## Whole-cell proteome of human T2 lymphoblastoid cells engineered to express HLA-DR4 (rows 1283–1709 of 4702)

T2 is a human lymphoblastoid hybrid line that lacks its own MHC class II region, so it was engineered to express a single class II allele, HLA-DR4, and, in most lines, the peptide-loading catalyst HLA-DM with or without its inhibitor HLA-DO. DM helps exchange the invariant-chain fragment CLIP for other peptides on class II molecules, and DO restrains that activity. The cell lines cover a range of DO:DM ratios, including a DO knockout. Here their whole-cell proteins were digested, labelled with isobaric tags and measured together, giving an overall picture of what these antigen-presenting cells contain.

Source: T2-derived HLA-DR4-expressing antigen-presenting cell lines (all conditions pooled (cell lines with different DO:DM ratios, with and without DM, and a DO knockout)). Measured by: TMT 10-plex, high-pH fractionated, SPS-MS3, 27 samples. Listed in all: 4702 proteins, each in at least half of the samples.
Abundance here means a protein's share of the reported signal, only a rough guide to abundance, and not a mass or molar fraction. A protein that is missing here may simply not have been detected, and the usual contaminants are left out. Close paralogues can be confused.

1283. KIF11	210 ppm
1284. NPLOC4	210 ppm
1285. ZC3H7A	210 ppm
1286. MSI2	210 ppm
1287. PSMB5	210 ppm
1288. H0YHG0 DnaJ homolog subfamily C member 14	210 ppm
1289. SELENOH	210 ppm
1290. SRP14	210 ppm
1291. SNRPGP15	210 ppm
1292. PPP4R3A	210 ppm
1293. DLAT	210 ppm
1294. KIF15	210 ppm
1295. A0A140VKG4 Testis tissue sperm-binding protein Li 81P	210 ppm
1296. ARID1A	210 ppm
1297. B3KM34 cDNA FLJ10132 fis, clone HEMBA1003046, highly similar to Mitochondrial-processing peptidase subunit beta, mitochondrial (EC 3.4.24.64)	210 ppm
1298. WASF2	210 ppm
1299. PSMD7	210 ppm
1300. GRB2	210 ppm
1301. BYSL	210 ppm
1302. LSM6	210 ppm
1303. CPSF1	200 ppm
1304. OCIAD2	200 ppm
1305. PLD1	200 ppm
1306. NDUFS2	200 ppm
1307. UBR7	200 ppm
1308. DRG2	200 ppm
1309. MTAP	200 ppm
1310. SHMT1	200 ppm
1311. ZCCHC3	200 ppm
1312. ARHGAP15	200 ppm
1313. XPO7	200 ppm
1314. NAP1L1	200 ppm
1315. RPS6KA4	200 ppm
1316. ACOT2	200 ppm
1317. B4DJV9 cDNA FLJ60607, highly similar to Acyl-protein thioesterase 1 (EC 3.1.2.-)	200 ppm
1318. TOMM40	200 ppm
1319. SBNO1	200 ppm
1320. SMG1	200 ppm
1321. MAIP1	200 ppm
1322. HEL-S-115	200 ppm
1323. HEL-S-64p	200 ppm
1324. HLA-DRB1	200 ppm, detected in 26 of 27
1325. DIS3L2	200 ppm, detected in 18 of 27
1326. BRD4	200 ppm
1327. MOB1B	200 ppm
1328. SAMM50	200 ppm
1329. E9KL30 Proteasome subunit beta type	200 ppm
1330. STXBP1	200 ppm
1331. APRT	200 ppm
1332. PLAA	200 ppm
1333. SNRPD3	200 ppm
1334. CRYBG1	200 ppm
1335. RBM22	200 ppm
1336. SNAP23	200 ppm
1337. DBNL	200 ppm
1338. MCCC2	200 ppm
1339. GMPR2	200 ppm
1340. SLC1A5	200 ppm
1341. ZNF280C	200 ppm
1342. HSPBP1	200 ppm
1343. FAM49B	200 ppm
1344. NCOR1	200 ppm
1345. RELB	200 ppm
1346. ACTL6A	200 ppm
1347. PRPF31	200 ppm
1348. A8KAM9 Peptidyl-prolyl cis-trans isomerase E	200 ppm
1349. KDM1A	200 ppm
1350. SFXN1	200 ppm
1351. NIPBL	200 ppm
1352. CUL1	200 ppm
1353. EMC1	200 ppm
1354. SDF4	200 ppm
1355. NCOA5	200 ppm
1356. B2R6H7 cDNA, FLJ92955, highly similar to Homo sapiens transportin-SR (TRN-SR), mRNA	200 ppm
1357. A8K9K8 rRNA adenine N(6)-methyltransferase	200 ppm
1358. SEC22B	200 ppm
1359. TASOR	200 ppm
1360. RAB2A	200 ppm
1361. CASP3	200 ppm
1362. TRAF1	190 ppm
1363. SF3B6	190 ppm
1364. SEC23IP	190 ppm
1365. LIMS1	190 ppm
1366. PASK	190 ppm
1367. SBDS	190 ppm
1368. COX4NB	190 ppm
1369. PRRC2A	190 ppm
1370. CRKL	190 ppm
1371. MRPS5	190 ppm
1372. PKM2	190 ppm
1373. ACADVL	190 ppm
1374. COX5B	190 ppm
1375. AMPD3	190 ppm, detected in 18 of 27
1376. PSMB6	190 ppm
1377. IPO9	190 ppm
1378. HSD17B12	190 ppm
1379. A8K874 cDNA FLJ77588, highly similar to Homo sapiens MAK10 homolog, amino-acid N-acetyltransferase subunit, (S. cerevisiae) (MAK10), mRNA	190 ppm
1380. PGM2	190 ppm
1381. A8K6A7 Alpha-mannosidase	190 ppm
1382. PIK3CD	190 ppm
1383. USP11	190 ppm
1384. PLEKHC1	190 ppm
1385. B3KM36 cDNA FLJ10153 fis, clone HEMBA1003417, highly similar to BAG family molecular chaperone regulator 2	190 ppm
1386. UGDH	190 ppm
1387. PYCR2	190 ppm
1388. SEC63	190 ppm
1389. CPSF3	190 ppm
1390. RSU1	190 ppm
1391. FTH1	190 ppm
1392. METTL3	190 ppm
1393. IL16	190 ppm
1394. COPS4	190 ppm
1395. HIST1H4J	190 ppm
1396. ZFR	190 ppm
1397. ANKLE2	190 ppm
1398. RAB14	190 ppm
1399. DUS2	190 ppm
1400. MRPS31	190 ppm
1401. UBAP2L	190 ppm
1402. TELO2	190 ppm
1403. B2R761 cDNA, FLJ93299, highly similar to Homo sapiens sterol carrier protein 2 (SCP2), mRNA	190 ppm
1404. RCN2	190 ppm
1405. NUP35	190 ppm
1406. hCG_2003792	190 ppm
1407. SNX12	190 ppm, detected in 18 of 27
1408. CWC15	190 ppm
1409. SPOUT1	190 ppm
1410. MZB1	190 ppm
1411. CTH	190 ppm
1412. TYK2	190 ppm
1413. CPT2	190 ppm
1414. GNAS	190 ppm
1415. DTYMK	190 ppm
1416. PTK2B	190 ppm
1417. B2RBP3 cDNA, FLJ95615, highly similar to Homo sapiens ubiquitin-activating enzyme E1C (UBA3 homolog, yeast)(UBE1C), mRNA	190 ppm
1418. GOLGA3	190 ppm
1419. TRIM33	180 ppm
1420. MRE11	180 ppm
1421. POLDIP2	180 ppm
1422. NEDD8-MDP1	180 ppm
1423. SLC7A1	180 ppm
1424. GGCT	180 ppm
1425. PLEK	180 ppm
1426. RTF1	180 ppm
1427. CCDC47	180 ppm, detected in 18 of 27
1428. CCDC6	180 ppm
1429. RAB8A	180 ppm
1430. MTPN	180 ppm
1431. PUDP	180 ppm, detected in 18 of 27
1432. DDRGK1	180 ppm
1433. BCAT2	180 ppm
1434. PPP2R2A	180 ppm
1435. UBA52	180 ppm
1436. B3KM74 cDNA FLJ10425 fis, clone NT2RP1000326, highly similar to Metaxin-2	180 ppm
1437. UBE2K	180 ppm
1438. ATP5IF1	180 ppm
1439. WDR75	180 ppm
1440. M6PR	180 ppm
1441. PAPOLA	180 ppm
1442. ARMT1	180 ppm
1443. PSMB3	180 ppm
1444. FKBP2	180 ppm
1445. PRKAR1A	180 ppm
1446. TGOLN2	180 ppm
1447. RBM28	180 ppm
1448. SMC6	180 ppm
1449. RBBP6	180 ppm
1450. CAST	180 ppm
1451. CIRBP	180 ppm
1452. SPN	180 ppm
1453. E7D7X9 Pyrroline-5-carboxylate reductase	180 ppm
1454. GLRX	180 ppm, detected in 18 of 27
1455. CDK2	180 ppm
1456. CARS2	180 ppm
1457. LOC51035	180 ppm
1458. PLRG1	180 ppm
1459. A0A140VJP2 Testicular tissue protein Li 118	180 ppm
1460. E5KMT5 tRNA pseudouridine synthase	180 ppm
1461. MCTS1	180 ppm
1462. RPS14	180 ppm
1463. PSMB10	180 ppm
1464. UBR5	180 ppm
1465. MYEF2	180 ppm
1466. RBM8	180 ppm
1467. CLPX	180 ppm
1468. RER1	180 ppm
1469. PRKAG1	180 ppm
1470. NOL10	180 ppm
1471. BPTF	180 ppm
1472. MRPL44	180 ppm
1473. ARHGAP1	180 ppm
1474. MRPS22	180 ppm
1475. HEXB	180 ppm
1476. RPA3	180 ppm
1477. B4DVA7 Beta-hexosaminidase	180 ppm
1478. CAPN1	180 ppm
1479. RPL19	180 ppm
1480. GTF2F2	180 ppm
1481. DCXR	180 ppm
1482. LMCD1	180 ppm
1483. MSH2	180 ppm
1484. CMPK1	180 ppm
1485. HEL-75	180 ppm
1486. RABGGTA	180 ppm
1487. SPTLC1	180 ppm
1488. ARFGEF1	180 ppm
1489. MS4A1	180 ppm
1490. EEFSEC	170 ppm
1491. HLA-DRA	170 ppm, detected in 25 of 27
1492. NELFB	170 ppm
1493. SMAP2	170 ppm
1494. NT5DC1	170 ppm
1495. MVD	170 ppm
1496. RPL11	170 ppm
1497. RBM19	170 ppm
1498. DNTTIP2	170 ppm
1499. PLXNB2	170 ppm
1500. RPL36	170 ppm
1501. GPX1	170 ppm
1502. POGZ	170 ppm
1503. PMM2	170 ppm
1504. PBDC1	170 ppm
1505. MIA3	170 ppm
1506. C9orf78	170 ppm
1507. UNC84A	170 ppm
1508. SDHB	170 ppm
1509. RAB18	170 ppm
1510. ARHGAP30	170 ppm
1511. FIP1L1	170 ppm
1512. RASA1	170 ppm
1513. NDUFA10	170 ppm
1514. WAPL	170 ppm
1515. EIF1AX	170 ppm
1516. COPS7B	170 ppm
1517. RPIA	170 ppm
1518. TBCD	170 ppm
1519. SRPK1	170 ppm
1520. PTPN23	170 ppm
1521. NBEAL2	170 ppm
1522. TP53BP1	170 ppm
1523. SEC13	170 ppm
1524. PABPN1	170 ppm
1525. ZNF207	170 ppm
1526. SCLY	170 ppm
1527. CTTN	170 ppm
1528. TRPV2	170 ppm
1529. ALDH1B1	170 ppm
1530. WTAP	170 ppm
1531. NOLA1	170 ppm
1532. MYO5A	170 ppm
1533. KPNA6	170 ppm
1534. CKAP4	170 ppm
1535. Q5D1D5 Guanylate binding protein 1	170 ppm
1536. EPB41	170 ppm
1537. ZC3H4	170 ppm
1538. IRF2BP2	170 ppm
1539. PSD4	170 ppm
1540. PEX14	170 ppm, detected in 18 of 27
1541. MDC1	170 ppm
1542. RMDN3	170 ppm
1543. EXOSC6	170 ppm
1544. STXBP2	170 ppm
1545. A8K9E1 cDNA FLJ77957, highly similar to Homo sapiens HBS1-like (S. cerevisiae) (HBS1L), mRNA	170 ppm
1546. CHD7	170 ppm
1547. CMTR1	170 ppm
1548. DDX20	170 ppm
1549. PSMA2	170 ppm
1550. NR3C1	170 ppm
1551. ARIH1	170 ppm
1552. ADGRE5	170 ppm
1553. NPC2	170 ppm
1554. MGME1	170 ppm
1555. NDUFA4	170 ppm
1556. ELP3	170 ppm
1557. COX5A	170 ppm
1558. AKR7A2	170 ppm
1559. MRPL12	170 ppm
1560. PNISR	170 ppm
1561. IDH3G	160 ppm
1562. AARSD1	160 ppm, detected in 18 of 27
1563. PDE12	160 ppm
1564. CCNK	160 ppm
1565. RACGAP1	160 ppm
1566. MAGT1	160 ppm
1567. CIAO1	160 ppm
1568. SFRS14	160 ppm
1569. B4DHM5 Phosphoglycerate kinase	160 ppm
1570. LPXN	160 ppm
1571. RALA	160 ppm
1572. SRSF10	160 ppm
1573. FKBP15	160 ppm
1574. EIF3K	160 ppm
1575. POMP	160 ppm
1576. CHAF1A	160 ppm
1577. METTL26	160 ppm
1578. ACAD9	160 ppm
1579. Q86U75 Dihydropyrimidinase-like 2	160 ppm
1580. DKFZP586J0619	160 ppm
1581. RBM12B	160 ppm
1582. MRPS12	160 ppm
1583. NDUFS1	160 ppm
1584. MRPL39	160 ppm
1585. NCBP2	160 ppm
1586. EXOSC8	160 ppm
1587. ARFGAP3	160 ppm
1588. ENY2	160 ppm
1589. PPIG	160 ppm
1590. EIF2B3	160 ppm
1591. THOC3	160 ppm
1592. ADK	160 ppm
1593. MRPS27	160 ppm
1594. A8K8N5 cDNA FLJ76940, highly similar to Homo sapiens ubiquitin specific peptidase 8 (USP8), mRNA	160 ppm
1595. CTR9	160 ppm
1596. ENTPD1	160 ppm
1597. GTPBP1	160 ppm
1598. JPT2	160 ppm
1599. CLIC4	160 ppm
1600. RAVER1	160 ppm
1601. A0A024QYS2 Dinucleotide oxidase disulfide thiol exchanger 3 superfamily member 3	160 ppm
1602. POLE3	160 ppm
1603. PBRM1	160 ppm
1604. WDFY4	160 ppm
1605. MCMBP	160 ppm
1606. RBM10	160 ppm
1607. ARID3A	160 ppm
1608. B2RAR2 cDNA, FLJ95064, highly similar to Homo sapiens nin one binding protein (NOB1P), mRNA	160 ppm
1609. ATP1B3	160 ppm
1610. ARF3	160 ppm
1611. hCG_2011153	160 ppm
1612. UTP11	160 ppm
1613. CTDSPL2	160 ppm
1614. COG1	160 ppm
1615. PDXDC1	160 ppm
1616. SNRPC	160 ppm
1617. CCNA2	160 ppm
1618. POLRMT	160 ppm
1619. EEF1E1	160 ppm
1620. B2R960 cDNA, FLJ94230, highly similar to Homo sapiens thioredoxin-like 1 (TXNL1), mRNA	160 ppm
1621. NDUFA9	160 ppm
1622. PDXP	160 ppm
1623. VPS33B	160 ppm
1624. COPS5	160 ppm
1625. PRPF38B	160 ppm
1626. C10orf70	160 ppm, detected in 18 of 27
1627. hCG_2010666	160 ppm
1628. AFG2A	160 ppm
1629. DDX41	160 ppm
1630. B2R7G4 cDNA, FLJ93435, highly similar to Homo sapiens general transcription factor IIH, polypeptide 1 (62kD subunit) (GTF2H1), mRNA	160 ppm, detected in 18 of 27
1631. PCM1	160 ppm
1632. CGAS	160 ppm
1633. FASTKD5	160 ppm
1634. RCOR3	160 ppm
1635. FMR1	150 ppm
1636. AGK	150 ppm
1637. SUMO1	150 ppm
1638. COPG2	150 ppm
1639. DDX49	150 ppm
1640. TSNAX	150 ppm
1641. IPO7	150 ppm
1642. DDX28	150 ppm
1643. MLH1	150 ppm
1644. RRS1	150 ppm
1645. B2RBY7 cDNA, FLJ95770	150 ppm
1646. STK38L	150 ppm
1647. BAX	150 ppm
1648. AAK1	150 ppm
1649. B2R6S9 cDNA, FLJ93097, highly similar to Homo sapiens low density lipoprotein receptor-related protein associated protein 1 (LRPAP1), mRNA	150 ppm
1650. MARK3	150 ppm
1651. WAS	150 ppm
1652. EXOSC9	150 ppm
1653. SRFBP1	150 ppm
1654. B4E0X1 Beta-2-microglobulin	150 ppm
1655. COG4	150 ppm
1656. TERF2	150 ppm
1657. CNOT10	150 ppm
1658. B3KU60 cDNA FLJ39235 fis, clone OCBBF2007829, highly similar to Mus musculus fatso protein	150 ppm
1659. PCMT1	150 ppm
1660. RMDN1	150 ppm
1661. SNX6	150 ppm
1662. ATP5ME	150 ppm
1663. NCF1B	150 ppm
1664. USP48	150 ppm
1665. PPWD1	150 ppm
1666. KIF1B	150 ppm
1667. POLR2K	150 ppm, detected in 18 of 27
1668. SMARCA2	150 ppm
1669. CNN3	150 ppm
1670. PSMD5	150 ppm
1671. UBE2Q1	150 ppm
1672. B7Z2P6 cDNA FLJ55296, highly similar to Homo sapiens WD repeat domain 42A (WDR42A), mRNA	150 ppm
1673. SEC11A	150 ppm
1674. IRF2BPL	150 ppm
1675. USP24	150 ppm
1676. SUPV3L1	150 ppm
1677. B2R7C2 cDNA, FLJ93375, highly similar to Homo sapiens ZW10, kinetochore associated, homolog (Drosophila) (ZW10), mRNA	150 ppm
1678. COX6C	150 ppm
1679. VPS4A	150 ppm
1680. ERCC2	150 ppm
1681. PHGDH	150 ppm
1682. BRIX1	150 ppm
1683. VIPAS39	150 ppm
1684. DDX54	150 ppm
1685. DAP3	150 ppm
1686. TMSB4X	150 ppm
1687. PPAN-P2RY11	150 ppm
1688. RPRD1B	150 ppm
1689. ZPR1	150 ppm
1690. GATAD2A	150 ppm
1691. NDUFV2	150 ppm
1692. UBQLN2	150 ppm
1693. PFDN2	150 ppm
1694. FAHD2A	150 ppm
1695. HEL-S-304	150 ppm
1696. AGL	150 ppm
1697. DYNLRB1	150 ppm
1698. CDC73	150 ppm
1699. A8JZZ8 cDNA FLJ77826, highly similar to Homo sapiens BCS1-like (yeast), mRNA	150 ppm
1700. PKN1	150 ppm
1701. A8K588 cDNA FLJ76823, highly similar to Homo sapiens splicing factor, arginine/serine-rich 6 (SFRS6), mRNA	150 ppm
1702. RHOT2	150 ppm
1703. ARL6IP4	150 ppm
1704. YTHDC1	150 ppm
1705. hCG_1821276	150 ppm
1706. B3KY42 cDNA FLJ46788 fis, clone TRACH3028855, highly similar to Pseudouridylate synthase 7 homolog (EC 5.4.99.-)	150 ppm, detected in 18 of 27
1707. C1orf57	150 ppm
1708. TXNDC17	140 ppm
1709. CMAS	140 ppm